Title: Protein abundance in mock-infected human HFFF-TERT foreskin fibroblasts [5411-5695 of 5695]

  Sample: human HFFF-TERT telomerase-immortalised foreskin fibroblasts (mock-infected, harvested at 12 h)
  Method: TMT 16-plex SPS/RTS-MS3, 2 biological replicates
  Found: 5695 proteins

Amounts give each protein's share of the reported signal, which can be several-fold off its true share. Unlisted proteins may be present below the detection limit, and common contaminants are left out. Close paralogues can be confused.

rank	gene	protein id	protein name	amount (ppm)	seen in
5411	DNASE2	O00115	Deoxyribonuclease-2-alpha	7.8	1/2
5412	SLC12A4	Q9UP95	Solute carrier family 12 member 4	7.7	2/2
5413	SHC3	Q92529	SHC-transforming protein 3	7.7	2/2
5414	TRIT1	Q9H3H1	tRNA dimethylallyltransferase	7.7	2/2
5415	RSRC1	Q96IZ7	Serine/Arginine-related protein 53	7.7	1/2
5416	GYPC	P04921	Glycophorin-C	7.7	1/2
5417	CBLB	Q13191	E3 ubiquitin-protein ligase CBL-B	7.7	2/2
5418	HIVEP1	P15822	Zinc finger protein 40	7.7	1/2
5419	MICALL2	Q8IY33	MICAL-like protein 2	7.7	2/2
5420	COG8	Q96MW5	Conserved oligomeric Golgi complex subunit 8	7.7	2/2
5421	HGH1	Q9BTY7	Protein HGH1 homolog	7.7	2/2
5422	USP36	Q9P275	Ubiquitin carboxyl-terminal hydrolase 36	7.7	1/2
5423	DAD1	P61803	Dolichyl-diphosphooligosaccharide--protein glycosyltransferase subunit DAD1	7.7	2/2
5424	MLST8	Q9BVC4	Target of rapamycin complex subunit LST8	7.7	2/2
5425	SPRY4	Q9C004	Protein sprouty homolog 4	7.7	2/2
5426	CCNB3	Q8WWL7	G2/mitotic-specific cyclin-B3	7.7	1/2
5427	GPRIN1	Q7Z2K8	G protein-regulated inducer of neurite outgrowth 1	7.6	1/2
5428	ZNF787	Q6DD87	Zinc finger protein 787	7.6	1/2
5429	REXO1	Q8N1G1	RNA exonuclease 1 homolog	7.6	1/2
5430	ELF1	P32519	ETS-related transcription factor Elf-1	7.5	1/2
5431	CD274	Q9NZQ7	Programmed cell death 1 ligand 1	7.5	1/2
5432	GGA2	Q9UJY4	ADP-ribosylation factor-binding protein GGA2	7.5	2/2
5433	CHPF2	Q9P2E5	Chondroitin sulfate glucuronyltransferase	7.5	2/2
5434	MGAT2	Q10469	Alpha-1,6-mannosyl-glycoprotein 2-beta-N-acetylglucosaminyltransferase	7.5	2/2
5435	CXXC1	Q9P0U4	CXXC-type zinc finger protein 1	7.5	2/2
5436	GUF1	Q8N442	Translation factor GUF1, mitochondrial	7.5	2/2
5437	TPST2	O60704	Protein-tyrosine sulfotransferase 2	7.5	1/2
5438	TOM1L1	O75674	TOM1-like protein 1	7.4	1/2
5439	MOB2	Q70IA6	MOB kinase activator 2	7.4	2/2
5440	MRPL54	Q6P161	Large ribosomal subunit protein mL54	7.4	2/2
5441	CP	P00450	Ceruloplasmin	7.4	2/2
5442	ARNT	P27540	Aryl hydrocarbon receptor nuclear translocator	7.4	2/2
5443	RBPMS	Q93062	RNA-binding protein with multiple splicing	7.4	1/2
5444	SYNGR1	O43759	Synaptogyrin-1	7.4	2/2
5445	ZGPAT	Q8N5A5	Zinc finger CCCH-type with G patch domain-containing protein	7.4	2/2
5446	JMJD6	Q6NYC1	Bifunctional arginine demethylase and lysyl-hydroxylase JMJD6	7.4	2/2
5447	MRTFA	Q969V6	Myocardin-related transcription factor A	7.4	2/2
5448	TRPM4	Q8TD43	Transient receptor potential cation channel subfamily M member 4	7.4	2/2
5449	ITPKB	P27987	Inositol-trisphosphate 3-kinase B	7.3	2/2
5450	DHX34	Q14147	Probable ATP-dependent RNA helicase DHX34	7.3	2/2
5451	CERCAM	Q5T4B2	Inactive glycosyltransferase 25 family member 3	7.3	2/2
5452	TUBAL3	A6NHL2	Tubulin alpha chain-like 3	7.3	2/2
5453	NCOA3	Q9Y6Q9	Nuclear receptor coactivator 3	7.3	2/2
5454	MRPL52	Q86TS9	Large ribosomal subunit protein mL52	7.3	2/2
5455	MAPDA	Q6DHV7	N6-Methyl-AMP deaminase	7.3	1/2
5456	GINS1	Q14691	DNA replication complex GINS protein PSF1	7.3	2/2
5457	ANKRD11	Q6UB99	Ankyrin repeat domain-containing protein 11	7.2	2/2
5458	NFYB	P25208	Nuclear transcription factor Y subunit beta	7.1	2/2
5459	APOO	Q9BUR5	MICOS complex subunit MIC26	7.1	2/2
5460	MOCS3	O95396	Adenylyltransferase and sulfurtransferase MOCS3	7.1	2/2
5461	CLCN7	P51798	H(+)/Cl(-) exchange transporter 7	7.1	2/2
5462	SLC38A10	Q9HBR0	Solute carrier family 38 member 10	7.1	2/2
5463	LPCAT3	Q6P1A2	Lysophospholipid acyltransferase 5	7.1	2/2
5464	KIF22	Q14807	Kinesin-like protein KIF22	7	1/2
5465	THEM6	Q8WUY1	Protein THEM6	7	2/2
5466	SLC4A7	Q9Y6M7	Sodium bicarbonate cotransporter 3	7	2/2
5467	BLZF1	Q9H2G9	Golgin-45	7	2/2
5468	SHFL	Q9NUL5	Shiftless antiviral inhibitor of ribosomal frameshifting protein	6.9	2/2
5469	RWDD2B	P57060	RWD domain-containing protein 2B	6.9	1/2
5470	PCGF1	Q9BSM1	Polycomb group RING finger protein 1	6.9	2/2
5471	CYBA	P13498	Cytochrome b-245 light chain	6.9	2/2
5472	BCL2L12	Q9HB09	Bcl-2-like protein 12	6.9	2/2
5473	R3HDM2	Q9Y2K5	R3H domain-containing protein 2	6.9	2/2
5474	BAG4	O95429	BAG family molecular chaperone regulator 4	6.8	2/2
5475	CIC	Q96RK0	Protein capicua homolog	6.8	2/2
5476	APOE	P02649	Apolipoprotein E	6.8	2/2
5477	TRIAP1	O43715	TP53-regulated inhibitor of apoptosis 1	6.8	1/2
5478	CDS2	O95674	Phosphatidate cytidylyltransferase 2	6.8	2/2
5479	KIAA1191	Q96A73	Putative monooxygenase p33MONOX	6.8	2/2
5480	FAM241A	Q8N8J7	Uncharacterized protein FAM241A	6.8	1/2
5481	C8orf33	Q9H7E9	UPF0488 protein C8orf33	6.7	2/2
5482	PITPNM1	O00562	Membrane-associated phosphatidylinositol transfer protein 1	6.7	2/2
5483	KCTD5	Q9NXV2	BTB/POZ domain-containing protein KCTD5	6.7	2/2
5484	CCDC186	Q7Z3E2	Coiled-coil domain-containing protein 186	6.7	2/2
5485	C19orf25	Q9UFG5	UPF0449 protein C19orf25	6.6	2/2
5486	USP30	Q70CQ3	Ubiquitin carboxyl-terminal hydrolase 30	6.6	1/2
5487	PRAG1	Q86YV5	Inactive tyrosine-protein kinase PRAG1	6.6	2/2
5488	EFNB2	P52799	Ephrin-B2	6.6	2/2
5489	SGK3	Q96BR1	Serine/threonine-protein kinase Sgk3	6.6	2/2
5490	DDI2	Q5TDH0	Protein DDI1 homolog 2	6.6	2/2
5491	NOPCHAP1	Q8N5I9	NOP protein chaperone 1	6.6	2/2
5492	PSTPIP2	Q9H939	Proline-serine-threonine phosphatase-interacting protein 2	6.6	1/2
5493	RIDA	P52758	2-iminobutanoate/2-iminopropanoate deaminase	6.5	2/2
5494	FAAP100	Q0VG06	Fanconi anemia core complex-associated protein 100	6.5	1/2
5495	KDM3A	Q9Y4C1	Lysine-specific demethylase 3A	6.5	2/2
5496	SOCS6	O14544	Suppressor of cytokine signaling 6	6.5	2/2
5497	NSL1	Q96IY1	Kinetochore-associated protein NSL1 homolog	6.5	2/2
5498	PGAP6	Q9HCN3	Post-GPI attachment to proteins factor 6	6.5	2/2
5499	DMD	P11532	Dystrophin	6.4	2/2
5500	ARHGAP42	A6NI28	Rho GTPase-activating protein 42	6.4	2/2
5501	MED22	Q15528	Mediator of RNA polymerase II transcription subunit 22	6.4	2/2
5502	SHROOM2	Q13796	Protein Shroom2	6.4	2/2
5503	ZNF280C	Q8ND82	Zinc finger protein 280C	6.4	2/2
5504	JPH2	Q9BR39	Junctophilin-2	6.4	1/2
5505	CLEC3B	P05452	Tetranectin	6.4	2/2
5506	PTPRJ	Q12913	Receptor-type tyrosine-protein phosphatase eta	6.4	1/2
5507	KLHDC2	Q9Y2U9	Kelch domain-containing protein 2	6.3	2/2
5508	TRPS1	Q9UHF7	Zinc finger transcription factor Trps1	6.3	2/2
5509	ZC3H13	Q5T200	Zinc finger CCCH domain-containing protein 13	6.3	2/2
5510	CNKSR3	Q6P9H4	Connector enhancer of kinase suppressor of ras 3	6.3	1/2
5511	DESI2	Q9BSY9	Deubiquitinase DESI2	6.3	1/2
5512	PPP3CC	P48454	Serine/threonine-protein phosphatase 2B catalytic subunit gamma isoform	6.2	1/2
5513	WDR6	Q9NNW5	tRNA (34-2'-O)-methyltransferase regulator WDR6	6.2	2/2
5514	DUSP14	O95147	Dual specificity protein phosphatase 14	6.2	1/2
5515	ILRUN	Q9H6K1	Protein ILRUN	6.2	2/2
5516	CAMK4	Q16566	Calcium/calmodulin-dependent protein kinase type IV	6.1	2/2
5517	MSX2	P35548	Homeobox protein MSX-2	6.1	1/2
5518	WAC	Q9BTA9	WW domain-containing adapter protein with coiled-coil	6.1	2/2
5519	BTG3	Q14201	Protein BTG3	6.1	1/2
5520	CIAO2A	Q9H5X1	Cytosolic iron-sulfur assembly component 2A	6.1	2/2
5521	CHAC2	Q8WUX2	Glutathione-specific gamma-glutamylcyclotransferase 2	6.1	1/2
5522	KIF18B	Q86Y91	Kinesin-like protein KIF18B	6	2/2
5523	TSC22D2	O75157	TSC22 domain family protein 2	6	2/2
5524	FILIP1L	Q4L180	Filamin A-interacting protein 1-like	6	2/2
5525	GTF2H4	Q92759	General transcription factor IIH subunit 4	5.9	2/2
5526	COA4	Q9NYJ1	Cytochrome c oxidase assembly factor 4 homolog, mitochondrial	5.9	2/2
5527	IPO13	O94829	Importin-13	5.9	1/2
5528	SENP6	Q9GZR1	Sentrin-specific protease 6	5.9	2/2
5529	RPP14	O95059	Ribonuclease P protein subunit p14	5.9	2/2
5530	GEM	P55040	GTP-binding protein GEM	5.9	1/2
5531	SNX30	Q5VWJ9	Sorting nexin-30	5.9	1/2
5532	TAF5	Q15542	Transcription initiation factor TFIID subunit 5	5.9	2/2
5533	RIC8B	Q9NVN3	Chaperone Ric-8B	5.8	1/2
5534	CNTLN	Q9NXG0	Centlein	5.8	2/2
5535	ANKRD54	Q6NXT1	Ankyrin repeat domain-containing protein 54	5.8	2/2
5536	EPC2	Q52LR7	Enhancer of polycomb homolog 2	5.8	1/2
5537	ZFAND2B	Q8WV99	AN1-type zinc finger protein 2B	5.7	2/2
5538	NUDT3	O95989	Diphosphoinositol polyphosphate phosphohydrolase 1	5.7	2/2
5539	TINF2	Q9BSI4	TERF1-interacting nuclear factor 2	5.7	1/2
5540	PPCDC	Q96CD2	Phosphopantothenoylcysteine decarboxylase	5.7	2/2
5541	EBAG9	O00559	Receptor-binding cancer antigen expressed on SiSo cells	5.6	2/2
5542	PTGR3	Q8N4Q0	Prostaglandin reductase 3	5.6	1/2
5543	ZC3H12C	Q9C0D7	Probable ribonuclease ZC3H12C	5.6	2/2
5544	SIRT2	Q8IXJ6	NAD-dependent protein deacetylase sirtuin-2	5.6	2/2
5545	TRAK1	Q9UPV9	Trafficking kinesin-binding protein 1	5.6	1/2
5546	LLPH	Q9BRT6	Protein LLP homolog	5.6	2/2
5547	REPIN1	Q9BWE0	DNA-binding protein REPIN1	5.6	1/2
5548	GPRASP2	Q96D09	G-protein coupled receptor-associated sorting protein 2	5.6	2/2
5549	SLC39A14	Q15043	Metal cation symporter ZIP14	5.6	1/2
5550	RSBN1	Q5VWQ0	Lysine-specific demethylase 9	5.5	1/2
5551	PYROXD1	Q8WU10	Pyridine nucleotide-disulfide oxidoreductase domain-containing protein 1	5.5	1/2
5552	SCO1	O75880	Protein SCO1 homolog, mitochondrial	5.5	2/2
5553	GPT2	Q8TD30	Alanine aminotransferase 2	5.5	2/2
5554	TAF6	P49848	Transcription initiation factor TFIID subunit 6	5.5	2/2
5555	ZBTB1	Q9Y2K1	Zinc finger and BTB domain-containing protein 1	5.5	1/2
5556	CDK2AP2	O75956	Cyclin-dependent kinase 2-associated protein 2	5.5	1/2
5557	COA6	Q5JTJ3	Cytochrome c oxidase assembly factor 6 homolog	5.5	2/2
5558	XPR1	Q9UBH6	Solute carrier family 53 member 1	5.4	2/2
5559	CENPU	Q71F23	Centromere protein U	5.4	1/2
5560	ANKS1A	Q92625	Ankyrin repeat and SAM domain-containing protein 1A	5.3	2/2
5561	MAP2K6	P52564	Dual specificity mitogen-activated protein kinase kinase 6	5.3	2/2
5562	FIRRM	Q9NSG2	FIGNL1-interacting regulator of recombination and mitosis	5.3	2/2
5563	CTNNAL1	Q9UBT7	Alpha-catulin	5.3	1/2
5564	MTERF3	Q96E29	Transcription termination factor 3, mitochondrial	5.3	2/2
5565	C6orf120	Q7Z4R8	UPF0669 protein C6orf120	5.3	1/2
5566	CEP170B	Q9Y4F5	Centrosomal protein of 170 kDa protein B	5.3	1/2
5567	METTL2B	Q6P1Q9	tRNA N(3)-cytidine methyltransferase METTL2B	5.3	1/2
5568	ALG12	Q9BV10	Dol-P-Man:Man(7)GlcNAc(2)-PP-Dol alpha-1,6-mannosyltransferase	5.3	1/2
5569	RBM4B	Q9BQ04	RNA-binding protein 4B	5.3	1/2
5570	FANCD2	Q9BXW9	Fanconi anemia group D2 protein	5.3	2/2
5571	ZDHHC5	Q9C0B5	Palmitoyltransferase ZDHHC5	5.2	2/2
5572	BLTP3B	A0JNW5	Bridge-like lipid transfer protein family member 3B	5.2	2/2
5573	WDR74	Q6RFH5	WD repeat-containing protein 74	5.2	1/2
5574	TUBG1	P23258	Tubulin gamma-1 chain	5.2	2/2
5575	MRPL18	Q9H0U6	Large ribosomal subunit protein uL18m	5.2	2/2
5576	TANK	Q92844	TRAF family member-associated NF-kappa-B activator	5.2	2/2
5577	RNF34	Q969K3	E3 ubiquitin-protein ligase RNF34	5.2	2/2
5578	EXT1	Q16394	Exostosin-1	5.1	2/2
5579	MED9	Q9NWA0	Mediator of RNA polymerase II transcription subunit 9	5.1	2/2
5580	IRF2BP2	Q7Z5L9	Interferon regulatory factor 2-binding protein 2	5.1	2/2
5581	ELOF1	P60002	Transcription elongation factor 1 homolog	5.1	1/2
5582	BICRA	Q9NZM4	BRD4-interacting chromatin-remodeling complex-associated protein	5.1	1/2
5583	MRGBP	Q9NV56	MRG/MORF4L-binding protein	5	1/2
5584	AGPAT1	Q99943	1-acyl-sn-glycerol-3-phosphate acyltransferase alpha	5	1/2
5585	POP4	O95707	Ribonuclease P protein subunit p29	5	2/2
5586	SLC4A2	P04920	Anion exchange protein 2	4.9	2/2
5587	MBNL2	Q5VZF2	Muscleblind-like protein 2	4.9	2/2
5588	TERT	O14746	Telomerase reverse transcriptase	4.9	1/2
5589	ANKRD50	Q9ULJ7	Ankyrin repeat domain-containing protein 50	4.9	1/2
5590	SPG7	Q9UQ90	Mitochondrial inner membrane m-AAA protease component paraplegin	4.9	1/2
5591	PAXX	Q9BUH6	Protein PAXX	4.8	1/2
5592	FBXL12	Q9NXK8	F-box/LRR-repeat protein 12	4.8	2/2
5593	ST3GAL1	Q11201	CMP-N-acetylneuraminate-beta-galactosamide-alpha-2,3-sialyltransferase 1	4.8	2/2
5594	ADAM19	Q9H013	Disintegrin and metalloproteinase domain-containing protein 19	4.8	1/2
5595	PHACTR2	O75167	Phosphatase and actin regulator 2	4.7	1/2
5596	BRCC3	P46736	Lys-63-specific deubiquitinase BRCC36	4.7	1/2
5597	CRTC2	Q53ET0	CREB-regulated transcription coactivator 2	4.7	1/2
5598	TIMELESS	Q9UNS1	Protein timeless homolog	4.7	2/2
5599	RNF126	Q9BV68	E3 ubiquitin-protein ligase RNF126	4.7	1/2
5600	URB1	O60287	Nucleolar pre-ribosomal-associated protein 1	4.7	1/2
5601	GATD1	Q8NB37	Glutamine amidotransferase-like class 1 domain-containing protein 1	4.6	2/2
5602	BRCA2	P51587	Breast cancer type 2 susceptibility protein	4.6	2/2
5603	TGFBI	Q15582	Transforming growth factor-beta-induced protein ig-h3	4.6	1/2
5604	FASTKD3	Q14CZ7	FAST kinase domain-containing protein 3, mitochondrial	4.6	2/2
5605	UNKL	Q9H9P5	Putative E3 ubiquitin-protein ligase UNKL	4.5	1/2
5606	TFPI2	P48307	Tissue factor pathway inhibitor 2	4.5	1/2
5607	CCDC9B	Q6ZUT6	Coiled-coil domain-containing protein 9B	4.5	2/2
5608	MAPK8IP3	Q9UPT6	C-Jun-amino-terminal kinase-interacting protein 3	4.4	1/2
5609	RFT1	Q96AA3	Man(5)GlcNAc(2)-PP-dolichol translocation protein RFT1	4.4	2/2
5610	PLCL2	Q9UPR0	Inactive phospholipase C-like protein 2	4.4	1/2
5611	NDE1	Q9NXR1	Nuclear distribution protein nudE homolog 1	4.4	1/2
5612	SYVN1	Q86TM6	E3 ubiquitin-protein ligase synoviolin	4.4	2/2
5613	HASPIN	Q8TF76	Serine/threonine-protein kinase haspin	4.3	1/2
5614	IL1RAP	Q9NPH3	Interleukin-1 receptor accessory protein	4.3	2/2
5615	ELAC1	Q9H777	Zinc phosphodiesterase ELAC protein 1	4.3	1/2
5616	BCL7C	Q8WUZ0	B-cell CLL/lymphoma 7 protein family member C	4.3	1/2
5617	SGF29	Q96ES7	SAGA-associated factor 29	4.2	1/2
5618	FASTKD1	Q53R41	FAST kinase domain-containing protein 1, mitochondrial	4.2	1/2
5619	IFRD2	Q12894	Interferon-related developmental regulator 2	4.2	1/2
5620	STX16	O14662	Syntaxin-16	4.1	2/2
5621	FAT4	Q6V0I7	Protocadherin Fat 4	4.1	1/2
5622	MED21	Q13503	Mediator of RNA polymerase II transcription subunit 21	4.1	2/2
5623	LRRC45	Q96CN5	Leucine-rich repeat-containing protein 45	4	1/2
5624	PIAS1	O75925	E3 SUMO-protein ligase PIAS1	4	1/2
5625	PHF20L1	A8MW92	PHD finger protein 20-like protein 1	4	1/2
5626	DPP7	Q9UHL4	Dipeptidyl peptidase 2	4	2/2
5627	CCNL1	Q9UK58	Cyclin-L1	4	1/2
5628	FOXP1	Q9H334	Forkhead box protein P1	4	1/2
5629	CNTROB	Q8N137	Centrobin	3.9	1/2
5630	NAGLU	P54802	Alpha-N-acetylglucosaminidase	3.9	2/2
5631	CLASRP	Q8N2M8	CLK4-associating serine/arginine rich protein	3.8	2/2
5632	TAF13	Q15543	Transcription initiation factor TFIID subunit 13	3.8	2/2
5633	SNRNP48	Q6IEG0	U11/U12 small nuclear ribonucleoprotein 48 kDa protein	3.8	1/2
5634	STX6	O43752	Syntaxin-6	3.8	2/2
5635	CYB5R4	Q7L1T6	Cytochrome b5 reductase 4	3.8	1/2
5636	RMDN2	Q96LZ7	Regulator of microtubule dynamics protein 2	3.8	1/2
5637	STEEP1	Q9H5V9	STING ER exit protein	3.7	1/2
5638	FUCA1	P04066	Tissue alpha-L-fucosidase	3.7	2/2
5639	C1orf52	Q8N6N3	UPF0690 protein C1orf52	3.7	2/2
5640	FAM32A	Q9Y421	Protein FAM32A	3.6	1/2
5641	BUD13	Q9BRD0	BUD13 homolog	3.6	2/2
5642	SP3	Q02447	Transcription factor Sp3	3.6	1/2
5643	PAN2	Q504Q3	PAN2-PAN3 deadenylation complex catalytic subunit PAN2	3.5	1/2
5644	ARID3A	Q99856	AT-rich interactive domain-containing protein 3A	3.5	1/2
5645	TRMT61A	Q96FX7	tRNA (adenine(58)-N(1))-methyltransferase catalytic subunit TRMT61A	3.5	1/2
5646	CEP97	Q8IW35	Centrosomal protein of 97 kDa	3.5	2/2
5647	COL5A2	P05997	Collagen alpha-2(V) chain	3.5	1/2
5648	MRM1	Q6IN84	rRNA methyltransferase 1, mitochondrial	3.5	1/2
5649	SH2B1	Q9NRF2	SH2B adapter protein 1	3.4	2/2
5650	NAB1	Q13506	NGFI-A-binding protein 1	3.4	1/2
5651	LYRM7	Q5U5X0	Complex III assembly factor LYRM7	3.4	2/2
5652	INPP5A	Q14642	Inositol polyphosphate-5-phosphatase A	3.4	1/2
5653	CTBS	Q01459	Di-N-acetylchitobiase	3.4	1/2
5654	RABL2B	Q9UNT1	Rab-like protein 2B	3.4	1/2
5655	CKB	P12277	Creatine kinase B-type	3.3	1/2
5656	P2RX4	Q99571	P2X purinoceptor 4	3.3	2/2
5657	GAS2L3	Q86XJ1	GAS2-like protein 3	3.3	1/2
5658	BUB1	O43683	Mitotic checkpoint serine/threonine-protein kinase BUB1	3.3	1/2
5659	ETS1	P14921	Protein C-ets-1	3.3	1/2
5660	UBASH3A	P57075	Ubiquitin-associated and SH3 domain-containing protein A	3.2	1/2
5661	ERO1B	Q86YB8	ERO1-like protein beta	3.2	1/2
5662	MED19	A0JLT2	Mediator of RNA polymerase II transcription subunit 19	3.2	1/2
5663	DNAAF2	Q9NVR5	Protein kintoun	3.1	1/2
5664	CDCA3	Q99618	Cell division cycle-associated protein 3	3.1	1/2
5665	WWC3	Q9ULE0	Protein WWC3	3.1	1/2
5666	RBKS	Q9H477	Ribokinase	3	1/2
5667	PDF	Q9HBH1	Peptide deformylase, mitochondrial	3	2/2
5668	PODXL	O00592	Podocalyxin	2.9	2/2
5669	SP4	Q02446	Transcription factor Sp4	2.9	1/2
5670	ESPL1	Q14674	Separin	2.9	2/2
5671	TAF3	Q5VWG9	Transcription initiation factor TFIID subunit 3	2.9	1/2
5672	SPHK1	Q9NYA1	Sphingosine kinase 1	2.9	1/2
5673	MEX3D	Q86XN8	RNA-binding protein MEX3D	2.9	2/2
5674	EFEMP1	Q12805	EGF-containing fibulin-like extracellular matrix protein 1	2.8	1/2
5675	SGO2	Q562F6	Shugoshin 2	2.8	2/2
5676	RUNX1	Q01196	Runt-related transcription factor 1	2.7	2/2
5677	CBLL1	Q75N03	E3 ubiquitin-protein ligase Hakai	2.5	1/2
5678	ZCCHC9	Q8N567	Zinc finger CCHC domain-containing protein 9	2.5	1/2
5679	TNRC6A	Q8NDV7	Trinucleotide repeat-containing gene 6A protein	2.3	1/2
5680	NDUFAF5	Q5TEU4	Arginine-hydroxylase NDUFAF5, mitochondrial	2.3	1/2
5681	SOCS2	O14508	Suppressor of cytokine signaling 2	2.2	1/2
5682	CRBN	Q96SW2	Protein cereblon	2.2	1/2
5683	VEPH1	Q14D04	Ventricular zone-expressed PH domain-containing protein homolog 1	2.2	1/2
5684	NUS1	Q96E22	Dehydrodolichyl diphosphate synthase complex subunit NUS1	2.2	1/2
5685	TLE1	Q04724	Transducin-like enhancer protein 1	2.2	1/2
5686	ANKRD35	Q8N283	Ankyrin repeat domain-containing protein 35	2.1	1/2
5687	CARD9	Q9H257	Caspase recruitment domain-containing protein 9	2.1	1/2
5688	DNAJB5	O75953	DnaJ homolog subfamily B member 5	2	1/2
5689	METAP1D	Q6UB28	Methionine aminopeptidase 1D, mitochondrial	2	1/2
5690	TRMT10A	Q8TBZ6	tRNA methyltransferase 10 homolog A	1.8	1/2
5691	CD40	P25942	Tumor necrosis factor receptor superfamily member 5	1.8	1/2
5692	GPAM	Q9HCL2	Glycerol-3-phosphate acyltransferase 1, mitochondrial	1.5	1/2
5693	GAA	P10253	Lysosomal alpha-glucosidase	1.5	1/2
5694	CDC45	O75419	Cell division control protein 45 homolog	1.5	1/2
5695	ZCCHC7	Q8N3Z6	Zinc finger CCHC domain-containing protein 7	1.4	1/2